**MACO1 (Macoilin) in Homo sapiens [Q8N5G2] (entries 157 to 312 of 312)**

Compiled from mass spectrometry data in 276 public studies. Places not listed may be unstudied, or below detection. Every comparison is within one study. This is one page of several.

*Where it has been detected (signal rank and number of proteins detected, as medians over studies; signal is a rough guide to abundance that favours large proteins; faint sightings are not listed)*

* lung endothelial cells [rank 4800 of 8500 (1 study)]
* HFFF2 cells (Homo sapiens with Human betaherpesvirus 5) [rank 4300 of 6800 (1 study)]
* MDA-MB-231 cells [rank 4500 of 7300 (8 studies, middle half 3500 to 4600)]
* brain endothelial cells [rank 4800 of 8500 (1 study)]
* VL-17A cells [rank 4100 of 6100 (1 study)]
* PC-3 cells [rank 4400 of 7000 (2 studies, 4300 to 4400)]
* soleus muscle [rank 4000 of 5800 (1 study)]
* A549 cells [rank 4400 of 6900 (7 studies, 3000 to 6200)]
* MD55A3 cells [rank 4600 of 7700 (1 study)]
* A375 cells [rank 4700 of 8000 (3 studies, 1200 to 5500)]
* bone marrow mesenchymal stem cells [rank 4500 of 7100 (1 study)]
* MFM223 and MDA-MB-231 cells [rank 4400 of 6900 (1 study)]
* hTERT RPE-1 cells [rank 4500 of 7100 (1 study)]
* SNU-C5 cells (Homo sapiens with Escherichia coli) [rank 5100 of 9100 (1 study)]
* BT-474 cells [rank 4200 of 6100 (3 studies, 3600 to 4700)]
* cultured cancer cells [rank 4900 of 8300 (1 study)]
* HFFF-TERT fibroblasts (Homo sapiens with Human betaherpesvirus 5) [rank 4500 of 7000 (2 studies, 3800 to 5200)]
* kidney endothelial cells [rank 5000 of 8500 (1 study)]
* colorectal cancer organoids [rank 4300 of 6400 (1 study)]
* OCI-Ly1 cells [rank 4800 of 7900 (1 study)]
* OVCAR-8 cells [rank 4400 of 6600 (1 study)]
* SNU-C5 cells [rank 4900 of 8000 (1 study)]
* SW480 cells [rank 4900 of 8200 (4 studies, 3800 to 5800)]
* HT-29 cells [rank 5200 of 9100 (3 studies, 3200 to 5300)]
* LS1034 cells [rank 4900 of 7900 (1 study)]
* induced pluripotent stem cells [rank 4800 of 7700 (3 studies, 3900 to 5100)]
* iPSC-derived macrophages [rank 5300 of 9100 (1 study)]
* PANC-1 cells [rank 4600 of 7100 (2 studies, 3800 to 5500)]
* MCF7 and T47D cells [rank 4800 of 7400 (1 study)]
* organotypic epidermis [rank 4500 of 6700 (1 study)]
* iPSC-derived retinal pigment epithelium [rank 4800 of 7600 (1 study)]
* Jurkat cells [rank 4900 of 7700 (3 studies, 3300 to 5300)]
* iPSC-derived neuronal cells [rank 4900 of 7600 (1 study)]
* MIA PaCa-2 cells [rank 4600 of 7000 (1 study)]
* cardiac endothelial cells [rank 5100 of 8400 (1 study)]
* T47D cells [rank 4600 of 6900 (1 study)]
* A-498 cells [rank 4800 of 7400 (1 study)]
* mesangial cells [rank 4700 of 6800 (1 study)]
* A549-hACE2 cells (Homo sapiens with Severe acute respiratory syndrome coronavirus 2) [rank 4600 of 6700 (1 study)]
* MAST109 cells [rank 5300 of 8700 (1 study)]
* cancer cell lines [rank 4600 of 6600 (1 study)]
* osteosarcoma cells [rank 4800 of 7100 (1 study)]
* HCT116 cells [rank 5700 of 9900 (2 studies, 5300 to 6000)]
* cholangiocytes [rank 4900 of 7500 (1 study)]
* Mast97 cells [rank 5400 of 8700 (1 study)]
* pancreatic tumor [rank 5200 of 8200 (2 studies, 5100 to 5300)]
* hESC-derived organoids [rank 4900 of 7200 (1 study)]
* U2OS cells [rank 5500 of 9000 (2 studies, 5300 to 5700)]
* MEG-01 cells [rank 5000 of 7400 (1 study)]
* HMy2.C1R cells [rank 5200 of 7700 (1 study)]
* colon organoids [rank 5200 of 7500 (1 study)]
* BE(2)-C cells [rank 5200 of 7400 (1 study)]
* COR-L24 cells [rank 5600 of 8500 (1 study)]
* HaCaT cells [rank 5600 of 8400 (3 studies, 2900 to 5800)]
* ovarian tumor [rank 5800 of 8900 (1 study)]
* SW1463 cells [rank 6000 of 8600 (1 study)]
* colorectal tumor [rank 6900 of 10000 (1 study)]

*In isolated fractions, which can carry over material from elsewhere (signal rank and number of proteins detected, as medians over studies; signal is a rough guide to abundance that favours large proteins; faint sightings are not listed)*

* 16HBE14o- cells, microvesicles [rank 150 of 3800 (1 study)]
* HEK293T cells, REEP5-positive ER membrane vesicles [rank 360 of 3700 (1 study)]
* HEK293T cells, SEC61b-positive ER membrane vesicles [rank 430 of 1700 (1 study)]
* HEK293 cells, polysome fractions 11-20 [rank 580 of 2300 (1 study)]
* PC-3 cells, membranes [rank 1300 of 4600 (1 study)]
* HEK293T cells, microsomes [rank 1700 of 6400 (1 study)]
* fibroblasts, organelles (Homo sapiens with Murine respirovirus) [rank 1900 of 6700 (1 study)]
* fibroblasts, organelles [rank 1900 of 6700 (1 study)]

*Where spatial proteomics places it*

* endoplasmic reticulum [Flp-In 293 cells, HEK293 cells, THP-1 cells, iNeurons]

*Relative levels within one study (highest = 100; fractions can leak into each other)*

* HCC1419 cells 100, MDA-MB-157 cells 78, SUM149PT cells 66, MCF7 cells 62, down to HCC1143 cells 48
* TT cells 100, KYSE-270 cells 49, SU.86.86 cells 44, COR-L24 cells 27
* K562 cells 100, MCF7 cells 97, SK-MEL-2 cells 67, A431 cells 66, down to NCI-H2030 cells 39
* fractions of HEK293T cells: REEP5-positive ER membrane vesicles 100, microsomes 14, whole 9
* fractions of HEK293T cells: SEC61b-positive ER membrane vesicles 100, microsomes 29, whole 11

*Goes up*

* EBV infection (28 days) vs uninfected, in primary B cells isolated from human peripheral blood and cultured: 1.5× (n=3)
* triple-negative breast tumor vs matched adjacent non-tumor tissue, in surgically resected breast tissue from patients with triple-negative breast cancer: 1.7× (n=9)
* Torin plus ATR inhibitor vs Torin alone, in cultured human cells (FamC set): 1.3× (n=4)
* Torin plus ATR inhibitor vs Torin alone, in cultured human cells (FamB set): 1.4× (n=4)
* MG132 vs DMSO in complete medium, in human HEK293T cells: 1.6× (n=4)
* Ngn2-induced neurons (18 days) vs hiPSCs, in human hiPSC-derived Ngn2-induced neurons vs human hiPSCs: 11× (n=2)
* day 7 of neuronal induction vs undifferentiated iPSCs, in human iPSC-derived cells carrying doxycycline-inducible NGN2, cultured feeder-free: 1.9× (n=3)
* day 10 of neuronal differentiation vs undifferentiated iPSCs, in human KOLF2.1J iPSCs differentiated into neurons in culture: 1.6× (n=5)
* day 13 of differentiation vs day 0 iPSCs, in human Ff-I01 iPSCs differentiated into hepatocyte-like cells in 2D culture: 2.2× (n=3)
* day 17 of differentiation vs day 0 iPSCs, in human Ff-I01 iPSCs differentiated into hepatocyte-like cells in 2D culture: 3.6× (n=2)
* day 21 of differentiation vs day 0 iPSCs, in human Ff-I01 iPSCs differentiated into hepatocyte-like cells in 2D culture: 2.9× (n=3)
* erdafitinib-resistant vs parental, in human JMSU1 bladder cancer cells: 2× (n=3)
* ATP6V1E1 knockdown vs non-targeting control, in lysosomes isolated by Lyso-IP from human K562 CRISPRi cells (total lysosomal extract): 4.6× (n=3)
* 10 nM R1881 vs ethanol vehicle, in human LNCaP cells grown in charcoal-stripped serum medium: 1.6× (n=3)
* TGF-β1 (10 days) vs untreated, in human MCF10A cells: 1.4× (n=2)
* IGF1 supplementation vs none, day 5 of differentiation, in primary human myotubes differentiated in culture from skeletal muscle myoblasts in serum-free medium: 7.5× (n=4)
* 500 nM brequinar (7 days) vs DMSO, in human PaTu-8902 pancreatic cancer cells: 1.3× (n=3)
* 5 uM brequinar (7 days) vs DMSO, in human PaTu-8902 pancreatic cancer cells: 1.5× (n=3)
* differentiated vs undifferentiated, wild type, in human SH-SY5Y neuroblastoma cells: 2.4× (n=3)
* VZV infection (48 h) vs uninfected, in human SK-N-BE2 neuroblastoma cells: 1.5× (n=12)

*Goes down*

* doxycycline-induced EWSR1-ERG knockdown vs untreated, in human CHLA-25 Ewing sarcoma cells with doxycycline-inducible EWSR1-ERG shRNA: 3.4× (n=3)
* Torin vs DMSO, in cultured human cells (FamC set): 1.5× (n=4)
* non-peripartum cardiomyopathy vs healthy donors, in left ventricular myocardium of adult women: 1.3× (n=4)
* cysteine-free medium vs complete medium (24 h), in human HEK293T cells: 1.8× (n=4)
* dengue virus 2 infection vs mock, in empty-vector control cells, in human Huh7.5 hepatoma cells transduced with lentivirus: 2.4× (n=5)
* day 4 vs day 0 of neuronal differentiation, in H9 human embryonic stem cells differentiating into induced neurons by NGN2 induction: 1.6× (n=2)
* day 6 vs day 0 of neuronal differentiation, in H9 human embryonic stem cells differentiating into induced neurons by NGN2 induction: 1.4× (n=2)
* day 8 vs day 0 of neuronal differentiation, in H9 human embryonic stem cells differentiating into induced neurons by NGN2 induction: 1.4× (n=2)
* iPSC 201B7 vs parental dermal fibroblasts, in human induced pluripotent stem cells 201B7 vs human dermal fibroblasts HDF1388 in culture: 1.7× (n=3)
* HSV-1 (MOI 1, 5 days) vs mock infection, in human iPSC-derived (KOLF2.1J) neurons differentiated for 21 days: 1.8× (n=3)
* chronic BRAF-inhibitor resistant vs parental, both DMSO-treated, in human K029A melanoma cells: 1.5× (n=3)
* PMA vs untreated, in SNORD91A-inactivated cells, in human K562 cells with SNORD91A gene inactivated: quantified only in SNORD91A KO untreated (n=4)
* LNCaP prostate cancer cells vs benign RWPE-1 cells, both in MEM, in human LNCaP prostate cancer cells vs human RWPE-1 benign prostate epithelial cells: 2.4× (n=3)
* cisplatin-resistant vs cisplatin-sensitive, in human MDA-MB-231 triple-negative breast cancer cells: 1.6× (n=3)
* IGF1 supplementation vs none, day 8 of differentiation, in primary human myotubes differentiated in culture from skeletal muscle myoblasts in serum-free medium: 3.7× (n=4)
* CDS2 knockout vs control sgRNA, in human SK-MEL-2 melanoma cells: 1.6× (n=4)
* MPP8 knockout vs non-targeting control, in human SK-N-BE2 neuroblastoma cells expressing Cas9: quantified only in NTC control (n=3)
* EL133 vs Bardoxolone, in human U2OS cells: 1.5× (n=4)

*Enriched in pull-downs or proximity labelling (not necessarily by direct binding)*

* RHBDL4 Dap trap vs catalytically dead Ala RHBDL4, in RHBDL4 substrate-trap pull-downs from human cells: 3.7× (n=3)
* TXNDC15-GFP pull-down vs control IP, in GFP pull-downs from human cultured epithelial cells: 18× (n=2)
* Kir2.1 Δ314-315 mutant BioID vs transmembrane control BioID, in BirA*-FLAG bait BioID streptavidin pull-downs from human Flp-In T-REx 293 cells: 7× (n=3)
* wild-type iRhom2-3xHA pull-down vs GFP control, in anti-HA immunoprecipitates from human HEK293 cells stably expressing GFP or HA-tagged mouse iRhom2: quantified only in wild-type iRhom2 (n=3)
* TurboID-CFTR WT pull-down vs non-transfected cells, in streptavidin pull-downs of biotinylated proteins from human HEK293 cells: quantified only in TurboID-CFTR WT (n=4)
* TurboID-RNF10 (24 h) pull-down vs TurboID-eGFP (6 h induction) pull-down, in streptavidin pull-downs of biotinylated proteins from human HEK293 Flp-In cells expressing TurboID-RNF10 vs streptavidin pull-downs of biotinylated proteins from human HEK293 Flp-In cells expressing TurboID-eGFP: 2.4× (n=3)
* TwinStrep-AMPK alpha1 pull-down vs vector control pull-down, in Strep affinity pull-downs from human HEK293T cells: quantified only in AMPK alpha1 bait (n=3)
* FAM134C homodimer pull-down vs Venus fragments alone, in anti-GFP pull-downs from human HEK293T cells transiently expressing split-Venus fragments: quantified only in FAM134C homodimer (n=3)
* FAM134B BiCAP pull-down vs control vector pull-down, in anti-GFP BiCAP pull-downs from human HEK293T cells co-expressing V1 and V2 constructs: quantified only in FAM134B (n=3)
* FAM134B BiCAP pull-down vs control vector pull-down, both with Torin 1, in anti-GFP BiCAP pull-downs from human HEK293T cells co-expressing V1 and V2 constructs: quantified only in FAM134B Torin (n=3)
* TurboID-TMEM120A vs TurboID-NES, in streptavidin pull-downs from ER membrane fractions of human HEK293T cells treated with oleic acid: 6.4× (n=3)
* IRE1α-TurboID vs V5-TurboID control, both with DMSO, in streptavidin pull-downs of biotinylated proteins from human HMC-1.2 mast cell leukemia cells expressing IRE1α-TurboID vs streptavidin pull-downs of biotinylated proteins from human HMC-1.2 mast cell leukemia cells expressing V5-TurboID: quantified only in IRE1a DMSO (n=3)
* IRE1α-TurboID vs V5-TurboID control, both with tunicamycin, in streptavidin pull-downs of biotinylated proteins from human HMC-1.2 mast cell leukemia cells expressing IRE1α-TurboID vs streptavidin pull-downs of biotinylated proteins from human HMC-1.2 mast cell leukemia cells expressing V5-TurboID: 6.1× (n=3)
* IRE1β-TurboID vs V5-TurboID control, both with DMSO, in streptavidin pull-downs of biotinylated proteins from human HMC-1.2 mast cell leukemia cells expressing IRE1β-TurboID vs streptavidin pull-downs of biotinylated proteins from human HMC-1.2 mast cell leukemia cells expressing V5-TurboID: quantified only in IRE1b DMSO (n=3)
* IRE1β-TurboID vs V5-TurboID control, both with tunicamycin, in streptavidin pull-downs of biotinylated proteins from human HMC-1.2 mast cell leukemia cells expressing IRE1β-TurboID vs streptavidin pull-downs of biotinylated proteins from human HMC-1.2 mast cell leukemia cells expressing V5-TurboID: 2.9× (n=3)
* GFP-PRICKLE1 pull-down vs GFP alone, in anti-GFP pull-downs from human MDA-MB-231 breast cancer cells stably expressing GFP or GFP-PRICKLE1: quantified only in GFP-PRICKLE1 (n=2)
* NS2A BioID vs negative control, in BioID proximity-labelled proteins from human T-REx HEK293 cells: 5.2× (n=3)
* NS4A BioID vs negative control, in BioID proximity-labelled proteins from human T-REx HEK293 cells: 11× (n=4)
* Cav-1 pull-down vs IgG isotype control pull-down, in anti-Cav-1 pull-downs from human XG-21 myeloma cells vs anti-IgG isotype control pull-downs from human XG-21 myeloma cells: quantified only in Cav-1 IP (n=5)

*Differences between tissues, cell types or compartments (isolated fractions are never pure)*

* membrane/organelle fraction vs cytosol, resting cells, in Homo sapiens CD4+ T cells: 3.6× higher (n=3)
* microsomes vs cell lysate, in human HEK293T cells expressing cleavable epitope-tagged SEC61b: 2.4× higher (n=3)

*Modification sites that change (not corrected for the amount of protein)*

* S244 phosphorylation (Q8N5G2): 10% serum (10 min) vs untreated, in human HaCaT cells: 6.9× higher (n=4)
* S244 phosphorylation (Q8N5G2): USP7 inhibitor (2 h) vs untreated, in human retinal pigment epithelial cells: 1.8× higher (n=3)
* S244 phosphorylation (Q8N5G2): USP7 inhibitor (4 h) vs untreated, in human retinal pigment epithelial cells: 1.8× higher (n=2)
* S244 phosphorylation (Q8N5G2): okadaic acid vs untreated, in human retinal pigment epithelial cells: 1.7× higher (n=3)
* S305 phosphorylation (Q8N5G2): 30 min anti-IgM stimulation vs unstimulated, both with DMSO solvent, in human BL-2 Burkitt lymphoma cells: 1.4× lower (n=2)
* S305 phosphorylation (Q8N5G2): Salmonella infection (30 min) vs uninfected, in human HCT116 cells: 1.8× lower (n=3)
* S305 phosphorylation (Q8N5G2): Salmonella infection for 2 h vs 30 min, in human HCT116 cells: 1.7× higher (n=3)
* S305 phosphorylation (Q8N5G2): 10% serum (10 min) vs untreated, in human ML-1 cells: 4.5× lower (n=4)
* S305 phosphorylation (Q8N5G2): vvDD-IL2 vaccinia virus infection vs mock, in human PANC-1 pancreatic carcinoma cells: 1.8× lower (n=4)
* S332 phosphorylation (Q8N5G2): MRTX1257 (72 h) vs DMSO, in human NCI-H358 lung cancer cells: 1.8× higher (n=4)
* S332 phosphorylation (Q8N5G2): vvDD-IL2 vaccinia virus infection vs mock, in human PANC-1 pancreatic carcinoma cells: 1.6× lower (n=4)
* S332 phosphorylation (Q8N5G2): USP7 inhibitor (2 h) vs untreated, in human retinal pigment epithelial cells: 1.6× lower (n=3)
* S332 phosphorylation (Q8N5G2): USP7 inhibitor (4 h) vs untreated, in human retinal pigment epithelial cells: 1.7× lower (n=2)
* S332 phosphorylation (Q8N5G2): DYRK1B-SFB overexpression (doxycycline, 36 h) vs DYRK1B control line, in human RPE1 epithelial cells: 1.3× lower (n=2)
* S634 phosphorylation (Q8N5G2): 10% serum (10 min) vs untreated, in human cardiac myocytes (HCM) in culture: 31× higher (n=4)
* S634 phosphorylation (Q8N5G2): 10% serum (10 min) vs untreated, in human DLD-1 cells: 53× higher (n=4)
* S634 phosphorylation (Q8N5G2): 10% serum (10 min) vs untreated, in human HaCaT cells: 33× higher (n=4)
* S634 phosphorylation (Q8N5G2): 10% serum (10 min) vs untreated, in human ML-1 cells: 75× higher (n=4)
* S637 phosphorylation (Q8N5G2): 10% serum (10 min) vs untreated, in human cardiac myocytes (HCM) in culture: 8.5× higher (n=4)
* S637 phosphorylation (Q8N5G2): 10% serum (10 min) vs untreated, in human DLD-1 cells: 54× higher (n=4)
* S637 phosphorylation (Q8N5G2): 10% serum (10 min) vs untreated, in human HepG2 cells: 21× higher (n=4)
* S648 phosphorylation (Q8N5G2): HBSS starvation (1 h) vs fed DMEM, in human A549 cells: 1.9× lower (n=6)
* S648 phosphorylation (Q8N5G2): LB-100 (4 µM, 12 h) vs untreated, in human SW-480 colorectal adenocarcinoma cells: 1.8× higher (n=4)
* S650 phosphorylation (Q8N5G2): 10% serum (10 min) vs untreated, in human HepG2 cells: 22× lower (n=4)
* T246 phosphorylation (Q8N5G2): 30 min anti-IgM stimulation vs unstimulated, both with DMSO solvent, in human BL-2 Burkitt lymphoma cells: 1.5× lower (n=2)
* Y626 phosphorylation (Q8N5G2): 10% serum (10 min) vs untreated, in human ML-1 cells: 18× lower (n=4)